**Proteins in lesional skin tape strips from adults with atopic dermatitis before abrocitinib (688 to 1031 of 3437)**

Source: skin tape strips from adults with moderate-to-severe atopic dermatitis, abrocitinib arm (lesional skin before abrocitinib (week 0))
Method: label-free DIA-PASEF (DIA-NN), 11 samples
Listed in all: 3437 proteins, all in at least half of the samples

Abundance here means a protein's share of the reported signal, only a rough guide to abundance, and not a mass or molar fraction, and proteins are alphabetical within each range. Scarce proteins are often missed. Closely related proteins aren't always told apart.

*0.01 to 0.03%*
gene	protein_id	protein_name
ACAT2	Q9BWD1	Acetyl-CoA acetyltransferase, cytosolic
ACOT7	O00154	Cytosolic acyl coenzyme A thioester hydrolase
ACOX1	Q15067	Peroxisomal acyl-coenzyme A oxidase 1
ACTR1B	P42025	Beta-centractin
AIMP2	Q13155	Aminoacyl tRNA synthase complex-interacting multifunctional protein 2
AK1	P00568	Adenylate kinase isoenzyme 1
ALOX15B	O15296	Polyunsaturated fatty acid lipoxygenase ALOX15B
ANKRD22	Q5VYY1	Ankyrin repeat domain-containing protein 22
ANXA6	P08133	Annexin A6
AP1G1	O43747	AP-1 complex subunit gamma-1
AP2S1	P53680	AP-2 complex subunit sigma
APMAP	Q9HDC9	Adipocyte plasma membrane-associated protein
ARCN1	P48444	Coatomer subunit delta
ARHGAP1	Q07960	Rho GTPase-activating protein 1
ARHGAP29	Q52LW3	Rho GTPase-activating protein 29
ARHGEF10L	Q9HCE6	Rho guanine nucleotide exchange factor 10-like protein
ATL3	Q6DD88	Atlastin-3
ATP2A2	P16615	Sarcoplasmic/endoplasmic reticulum calcium ATPase 2
ATP5PB	P24539	ATP synthase peripheral stalk subunit b, mitochondrial
ATP5PO	P48047	ATP synthase peripheral stalk subunit OSCP, mitochondrial
ATP6V0A1	Q93050	V-type proton ATPase 116 kDa subunit a 1
ATP6V1G1	O75348	V-type proton ATPase subunit G 1
BZW1	Q7L1Q6	eIF5-mimic protein 2
C1QB	P02746	Complement C1q subcomponent subunit B
C4B	P0C0L5	Complement C4-B
C5	P01031	Complement C5
C8G	P07360	Complement component C8 gamma chain
C9	P02748	Complement component C9
CAB39	Q9Y376	Calcium-binding protein 39
CAPG	P40121	Macrophage-capping protein
CCAR2	Q8N163	Cell cycle and apoptosis regulator protein 2
CCT2	P78371	T-complex protein 1 subunit beta
CCT6A	P40227	T-complex protein 1 subunit zeta
CD59	P13987	CD59 glycoprotein
CDC37	Q16543	Hsp90 co-chaperone Cdc37
CDC42	P60953	Cell division control protein 42 homolog
CKB	P12277	Creatine kinase B-type
CLTB	P09497	Clathrin light chain B
CNDP2	Q96KP4	Cytosolic non-specific dipeptidase
COX4I1	P13073	Cytochrome c oxidase subunit 4 isoform 1, mitochondrial
COX5B	P10606	Cytochrome c oxidase subunit 5B, mitochondrial
CPM	P14384	Carboxypeptidase M
CRYBG1	Q9Y4K1	Beta/gamma crystallin domain-containing protein 1
CSE1L	P55060	Exportin-2
CTNNA1	P35221	Catenin alpha-1
CTNNBIP1	Q9NSA3	Beta-catenin-interacting protein 1
CTSH	P09668	Pro-cathepsin H
CUL3	Q13618	Cullin-3
CUTA	O60888	Protein CutA
CYB5R2	Q6BCY4	NADH-cytochrome b5 reductase 2
CYB5R3	P00387	NADH-cytochrome b5 reductase 3
DDI2	Q5TDH0	Protein DDI1 homolog 2
DECR1	Q16698	2,4-dienoyl-CoA reductase [(3E)-enoyl-CoA-producing], mitochondrial
DHCR24	Q15392	Delta(24)-sterol reductase
DHRS9	Q9BPW9	Dehydrogenase/reductase SDR family member 9
DNAJB1	P25685	DnaJ homolog subfamily B member 1
DNAJB6	O75190	DnaJ homolog subfamily B member 6
DNASE2	O00115	Deoxyribonuclease-2-alpha
DPP4	P27487	Dipeptidyl peptidase 4
DYNLRB1	Q9NP97	Dynein light chain roadblock-type 1
EIF2S2	P20042	Eukaryotic translation initiation factor 2 subunit 2
EIF3A	Q14152	Eukaryotic translation initiation factor 3 subunit A
EIF3E	P60228	Eukaryotic translation initiation factor 3 subunit E
EIF3F	O00303	Eukaryotic translation initiation factor 3 subunit F
EIF3H	O15372	Eukaryotic translation initiation factor 3 subunit H
EIF3K	Q9UBQ5	Eukaryotic translation initiation factor 3 subunit K
EIF3M	Q7L2H7	Eukaryotic translation initiation factor 3 subunit M
EMC1	Q8N766	ER membrane protein complex subunit 1
EPHX3	Q9H6B9	Epoxide hydrolase 3
ERO1A	Q96HE7	ERO1-like protein alpha
FAM83H	Q6ZRV2	Protein FAM83H
FCHSD1	Q86WN1	F-BAR and double SH3 domains protein 1
FDPS	P14324	Farnesyl pyrophosphate synthase
FKBP4	Q02790	Peptidyl-prolyl cis-trans isomerase FKBP4
GLRX3	O76003	Glutaredoxin-3
GNA15	P30679	Guanine nucleotide-binding protein subunit alpha-15
GPLD1	P80108	Phosphatidylinositol-glycan-specific phospholipase D
GSR	P00390	Glutathione reductase, mitochondrial
HADHA	P40939	Trifunctional enzyme subunit alpha, mitochondrial
HK1	P19367	Hexokinase-1
HMGB1P1	B2RPK0	High mobility group protein B1-like 1
HMGCS1	Q01581	Hydroxymethylglutaryl-CoA synthase, cytoplasmic
HNRNPD	Q14103	Heterogeneous nuclear ribonucleoprotein D0
HNRNPUL2	Q1KMD3	Heterogeneous nuclear ribonucleoprotein U-like protein 2
HPRT1	P00492	Hypoxanthine-guanine phosphoribosyltransferase
HSPD1	P10809	60 kDa heat shock protein, mitochondrial
IARS1	P41252	Isoleucine--tRNA ligase, cytoplasmic
IGHV3-72	A0A0B4J1Y9	Immunoglobulin heavy variable 3-72
IL1RN	P18510	Interleukin-1 receptor antagonist protein
ILF3	Q12906	Interleukin enhancer-binding factor 3
IMPA1	P29218	Inositol monophosphatase 1
ITGB2	P05107	Integrin beta-2
KARS1	Q15046	Lysine--tRNA ligase
KDM1A	O60341	Lysine-specific histone demethylase 1A
KIF13B	Q9NQT8	Kinesin-like protein KIF13B
KIF5B	P33176	Kinesin-1 heavy chain
KRT31	Q15323	Keratin, type I cuticular Ha1
KRT75	O95678	Keratin, type II cytoskeletal 75
KRT86	O43790	Keratin, type II cuticular Hb6
LANCL1	O43813	Glutathione S-transferase LANCL1
LCN1	P31025	Lipocalin-1
LDHB	P07195	L-lactate dehydrogenase B chain
LMNB1	P20700	Lamin-B1
LMNB2	Q03252	Lamin-B2
LNPEP	Q9UIQ6	Leucyl-cystinyl aminopeptidase
LRRC59	Q96AG4	Leucine-rich repeat-containing protein 59
LSM3	P62310	U6 snRNA-associated Sm-like protein LSm3
MACROH2A1	O75367	Core histone macro-H2A.1
MAP4	P27816	Microtubule-associated protein 4
MCTS1	Q9ULC4	Malignant T-cell-amplified sequence 1
METAP2	P50579	Methionine aminopeptidase 2
MTHFD1	P11586	C-1-tetrahydrofolate synthase, cytoplasmic
MYDGF	Q969H8	Myeloid-derived growth factor
MYH14	Q7Z406	Myosin-14
MYL3	P08590	Myosin light chain 3
NAP1L4	Q99733	Nucleosome assembly protein 1-like 4
NIBAN2	Q96TA1	Protein Niban 2
NSDHL	Q15738	Sterol-4-alpha-carboxylate 3-dehydrogenase, decarboxylating
NSF	P46459	Vesicle-fusing ATPase
PCMT1	P22061	Protein-L-isoaspartate(D-aspartate) O-methyltransferase
PDLIM2	Q96JY6	PDZ and LIM domain protein 2
PDXK	O00764	Pyridoxal kinase
PEPD	P12955	Xaa-Pro dipeptidase
PFKP	Q01813	ATP-dependent 6-phosphofructokinase, platelet type
PGAM1	P18669	Phosphoglycerate mutase 1
PI3	P19957	Elafin
PLCD1	P51178	1-phosphatidylinositol 4,5-bisphosphate phosphodiesterase delta-1
PLD3	Q8IV08	5'-3' exonuclease PLD3
PON1	P27169	Serum paraoxonase/arylesterase 1
POR	P16435	NADPH--cytochrome P450 reductase
PPP1R13L	Q8WUF5	RelA-associated inhibitor
PPP2CB	P62714	Serine/threonine-protein phosphatase 2A catalytic subunit beta isoform
PPP3CA	Q08209	Protein phosphatase 3 catalytic subunit alpha
PREP	P48147	Prolyl endopeptidase
PROS1	P07225	Vitamin K-dependent protein S
PRSS8	Q16651	Prostasin
PSMB6	P28072	Proteasome subunit beta type-6
PSMC1	P62191	26S proteasome regulatory subunit 4
PSMC5	P62195	26S proteasome regulatory subunit 8
PSMD11	O00231	26S proteasome non-ATPase regulatory subunit 11
PSMD12	O00232	26S proteasome non-ATPase regulatory subunit 12
PSMD2	Q13200	26S proteasome non-ATPase regulatory subunit 2
PSMD3	O43242	26S proteasome non-ATPase regulatory subunit 3
PSPH	P78330	Phosphoserine phosphatase
PTGS1	P23219	Prostaglandin G/H synthase 1
PTPA	Q15257	Serine/threonine-protein phosphatase 2A activator
PTPRE	P23469	Receptor-type tyrosine-protein phosphatase epsilon
PURA	Q00577	Transcriptional activator protein Pur-alpha
PURB	Q96QR8	Transcriptional regulator protein Pur-beta
QARS1	P47897	Glutamine--tRNA ligase
RAB21	Q9UL25	Ras-related protein Rab-21
RALB	P11234	Ras-related protein Ral-B
RARS1	P54136	Arginine--tRNA ligase, cytoplasmic
RBBP4	Q09028	Histone-binding protein RBBP4
RER1	O15258	Protein RER1
RNF39	Q9H2S5	RING finger protein 39
RO60	P10155	RNA-binding protein RO60
RPL10A	P62906	Large ribosomal subunit protein uL1
RPL15	P61313	Large ribosomal subunit protein eL15
RPL17	P18621	Large ribosomal subunit protein uL22
RPL24	P83731	Large ribosomal subunit protein eL24
RPL31	P62899	Large ribosomal subunit protein eL31
RPL34	P49207	Large ribosomal subunit protein eL34
RPL35A	P18077	Large ribosomal subunit protein eL33
RPL5	P46777	Large ribosomal subunit protein uL18
RPL8	P62917	Large ribosomal subunit protein uL2
RPL9	P32969	Large ribosomal subunit protein uL6
RPN2	P04844	Dolichyl-diphosphooligosaccharide--protein glycosyltransferase subunit 2
RPS10	P46783	Small ribosomal subunit protein eS10
RPS20	P60866	Small ribosomal subunit protein uS10
RPS27	P42677	Small ribosomal subunit protein eS27
RPS7	P62081	Small ribosomal subunit protein eS7
SAA4	P35542	Serum amyloid A-4 protein
SCEL	O95171	Sciellin
SEC23B	Q15437	Protein transport protein Sec23B
SEPTIN7	Q16181	Septin-7
SEPTIN8	Q92599	Septin-8
SERPINA6	P08185	Corticosteroid-binding globulin
SERPIND1	P05546	Heparin cofactor 2
SGSH	P51688	N-sulphoglucosamine sulphohydrolase
SH3BGRL3	Q9H299	SH3 domain-binding glutamic acid-rich-like protein 3
SMC1A	Q14683	Structural maintenance of chromosomes protein 1A
SND1	Q7KZF4	Staphylococcal nuclease domain-containing protein 1
SNRPB/SNRPN	P14678	Small nuclear ribonucleoprotein-associated proteins B and B'
SNRPGP15/SNRPG	A8MWD9	Putative small nuclear ribonucleoprotein G-like protein 15
SPINT1	O43278	Kunitz-type protease inhibitor 1
SQOR	Q9Y6N5	Sulfide:quinone oxidoreductase, mitochondrial
SRI	P30626	Sorcin
SRSF5	Q13243	Serine/arginine-rich splicing factor 5
STAT1	P42224	Signal transducer and activator of transcription 1-alpha/beta
STRAP	Q9Y3F4	Serine-threonine kinase receptor-associated protein
STS	P08842	Steryl-sulfatase
SURF4	O15260	Surfeit locus protein 4
TARS1	P26639	Threonine--tRNA ligase 1, cytoplasmic
TFG	Q92734	Protein TFG
TJP2	Q9UDY2	Tight junction protein 2
TM9SF4	Q92544	Transmembrane 9 superfamily member 4
TMED7	Q9Y3B3	Transmembrane emp24 domain-containing protein 7
TPD52	P55327	Tumor protein D52
TPD52L2	O43399	Tumor protein D54
TRAP1	Q12931	Heat shock protein 75 kDa, mitochondrial
TWF1	Q12792	Twinfilin-1
UQCRC1	P31930	Cytochrome b-c1 complex subunit 1, mitochondrial
USO1	O60763	General vesicular transport factor p115
VAPA	Q9P0L0	Vesicle-associated membrane protein-associated protein A
VARS1	P26640	Valine--tRNA ligase
VDAC3	Q9Y277	Non-selective voltage-gated ion channel VDAC3
VTA1	Q9NP79	Vacuolar protein sorting-associated protein VTA1 homolog
WDR77	Q9BQA1	Methylosome protein WDR77
YARS1	P54577	Tyrosine--tRNA ligase, cytoplasmic
YWHAG	P61981	14-3-3 protein gamma

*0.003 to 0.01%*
symbol	accession	description
ABCF1	Q8NE71	ATP-binding cassette sub-family F member 1
ACLY	P53396	ATP-citrate synthase
ACO2	Q99798	Aconitate hydratase, mitochondrial
ADK	P55263	Adenosine kinase
AK2	P54819	Adenylate kinase 2, mitochondrial
ALDH2	P05091	Aldehyde dehydrogenase, mitochondrial
ALDOC	P09972	Fructose-bisphosphate aldolase C
AP1S1	P61966	AP-1 complex subunit sigma-1A
APEX1	P27695	DNA repair nuclease/redox regulator APEX1
APOM	O95445	Apolipoprotein M
APPL2	Q8NEU8	DCC-interacting protein 13-beta
ARAP1	Q96P48	Arf-GAP with Rho-GAP domain, ANK repeat and PH domain-containing protein 1
ARF4	P18085	ADP-ribosylation factor 4
ARHGDIB	P52566	Rho GDP-dissociation inhibitor 2
ARPC1B	O15143	Actin-related protein 2/3 complex subunit 1B
ATP5F1C	P36542	ATP synthase F(1) complex subunit gamma, mitochondrial
ATP5F1D	P30049	ATP synthase F(1) complex subunit delta, mitochondrial
ATP5ME	P56385	ATP synthase F(0) complex subunit e, mitochondrial
ATP5PD	O75947	ATP synthase peripheral stalk subunit d, mitochondrial
ATP6V1E1	P36543	V-type proton ATPase subunit E 1
AZU1	P20160	Azurocidin
B2M	P61769	Beta-2-microglobulin
BRK1	Q8WUW1	Protein BRICK1
C8A	P07357	Complement component C8 alpha chain
CBR3	O75828	Carbonyl reductase [NADPH] 3
CDH1	P12830	Cadherin-1
CFI	P05156	Complement factor I
CNN2	Q99439	Calponin-2
COPB1	P53618	Coatomer subunit beta
CORO1A	P31146	Coronin-1A
COX5A	P20674	Cytochrome c oxidase subunit 5A, mitochondrial
CPNE1	Q99829	Copine-1
CPVL	Q9H3G5	Probable serine carboxypeptidase CPVL
CRKL	P46109	Crk-like protein
CRYAB	P02511	Alpha-crystallin B chain
CRYZ	Q08257	Quinone oxidoreductase
CSNK2B	P67870	Casein kinase II subunit beta
CST3	P01034	Cystatin-C
CTSL	P07711	Procathepsin L
CYFIP1	Q7L576	Cytoplasmic FMR1-interacting protein 1
CYFIP2	Q96F07	Cytoplasmic FMR1-interacting protein 2
CYP4F22	Q6NT55	Ultra-long-chain fatty acid omega-hydroxylase
DCTN2	Q13561	Dynactin subunit 2
DDX5	P17844	Probable ATP-dependent RNA helicase DDX5
DEK	P35659	Protein DEK
DPP3	Q9NY33	Dipeptidyl peptidase 3
EIF3I	Q13347	Eukaryotic translation initiation factor 3 subunit I
ELANE	P08246	Neutrophil elastase
EML2	O95834	Echinoderm microtubule-associated protein-like 2
EPRS1	P07814	Bifunctional glutamate/proline--tRNA ligase
EPS8L2	Q9H6S3	Epidermal growth factor receptor kinase substrate 8-like protein 2
EXOC4	Q96A65	Exocyst complex component 4
FAHD1	Q6P587	Oxaloacetate tautomerase FAHD1, mitochondrial
FAM25A/FAM25C/FAM25G	B3EWG3	Protein FAM25A
GALK1	P51570	Galactokinase
GANAB	Q14697	Neutral alpha-glucosidase AB
GBA2	Q9HCG7	Non-lysosomal glucosylceramidase
GCN1	Q92616	Stalled ribosome sensor GCN1
GNAI2	P04899	Guanine nucleotide-binding protein G(i) subunit alpha-2
GNB1	P62873	Guanine nucleotide-binding protein G(I)/G(S)/G(T) subunit beta-1
GPT	P24298	Alanine aminotransferase 1
GPX3	P22352	Glutathione peroxidase 3
H2BC11/H2BC17/H2BC3/…	P06899	Histone H2B type 1-J
HEBP2	Q9Y5Z4	Heme-binding protein 2
HEPHL1	Q6MZM0	Ferroxidase HEPHL1
HNRNPAB	Q99729	Heterogeneous nuclear ribonucleoprotein A/B
HNRNPH1	P31943	Heterogeneous nuclear ribonucleoprotein H
HNRNPL	P14866	Heterogeneous nuclear ribonucleoprotein L
HPGD	P15428	15-hydroxyprostaglandin dehydrogenase [NAD(+)]
HPSE	Q9Y251	Heparanase
HRAS	P01112	GTPase HRas
HRG	P04196	Histidine-rich glycoprotein
IGHV3-49	A0A0A0MS15	Immunoglobulin heavy variable 3-49
ITIH1	P19827	Inter-alpha-trypsin inhibitor heavy chain H1
KHDRBS1	Q07666	KH domain-containing, RNA-binding, signal transduction-associated protein 1
KPNB1	Q14974	Importin subunit beta-1
KRAS	P01116	GTPase KRas
KRT4	P19013	Keratin, type II cytoskeletal 4
KRT82	Q9NSB4	Keratin, type II cuticular Hb2
LAP3	P28838	Cytosol aminopeptidase
LMAN2	Q12907	Vesicular integral-membrane protein VIP36
MAB21L4	Q08AI8	Protein mab-21-like 4
MYG1	Q9HB07	MYG1 exonuclease
MYO1E	Q12965	Unconventional myosin-Ie
MYO6	Q9UM54	Unconventional myosin-VI
NAPRT	Q6XQN6	Nicotinate phosphoribosyltransferase
NCL	P19338	Nucleolin
NDUFV2	P19404	NADH dehydrogenase [ubiquinone] flavoprotein 2, mitochondrial
NIT1	Q86X76	Deaminated glutathione amidase
NSFL1C	Q9UNZ2	NSFL1 cofactor p47
NT5C3A	Q9H0P0	Cytosolic 5'-nucleotidase 3A
OLA1	Q9NTK5	Obg-like ATPase 1
PDCD6	O75340	Programmed cell death protein 6
PPP1R7	Q15435	Protein phosphatase 1 regulatory subunit 7
PPP2R2A	P63151	Serine/threonine-protein phosphatase 2A 55 kDa regulatory subunit B alpha isoform
PRPF19	Q9UMS4	Pre-mRNA-processing factor 19
PRSS22	Q9GZN4	Brain-specific serine protease 4
PSMB8	P28062	Proteasome subunit beta type-8
PSMC4	P43686	26S proteasome regulatory subunit 6B
PSMC6	P62333	26S proteasome regulatory subunit 10B
PSMD1	Q99460	26S proteasome non-ATPase regulatory subunit 1
PSMD13	Q9UNM6	26S proteasome non-ATPase regulatory subunit 13
PSMD5	Q16401	26S proteasome non-ATPase regulatory subunit 5
PSMD8	P48556	26S proteasome non-ATPase regulatory subunit 8
PSME2	Q9UL46	Proteasome activator complex subunit 2
PYGB	P11216	Glycogen phosphorylase, brain form
RAB27B	O00194	Ras-related protein Rab-27B
RAB9A	P51151	Ras-related protein Rab-9A
RALY	Q9UKM9	RNA-binding protein Raly
RNPEP	Q9H4A4	Aminopeptidase B
RPL21	P46778	Large ribosomal subunit protein eL21
RPL35	P42766	Large ribosomal subunit protein uL29
RPS19	P39019	Small ribosomal subunit protein eS19
RTCB	Q9Y3I0	RNA-splicing ligase RtcB homolog
SEC31A	O94979	Protein transport protein Sec31A
SELENBP1	Q13228	Methanethiol oxidase
SERPINF2	P08697	Alpha-2-antiplasmin
SH3BGRL	O75368	Adapter SH3BGRL
SMPD3	Q9NY59	Sphingomyelin phosphodiesterase 3
SNX1	Q13596	Sorting nexin-1
SPINK5	Q9NQ38	Serine protease inhibitor Kazal-type 5
STARD10	Q9Y365	START domain-containing protein 10
TMEM167A	Q8TBQ9	Protein kish-A
TOM1L2	Q6ZVM7	TOM1-like protein 2
TPPP3	Q9BW30	Tubulin polymerization-promoting protein family member 3
TPT1	P13693	Translationally-controlled tumor protein
TRIM25	Q14258	E3 ubiquitin/ISG15 ligase TRIM25
TTLL12	Q14166	Tubulin--tyrosine ligase-like protein 12
TXNL1	O43396	Thioredoxin-like protein 1
UBE2M	P61081	NEDD8-conjugating enzyme Ubc12
UFC1	Q9Y3C8	Ubiquitin-fold modifier-conjugating enzyme 1
UNC45A	Q9H3U1	Protein unc-45 homolog A
UQCRC2	P22695	Cytochrome b-c1 complex subunit 2, mitochondrial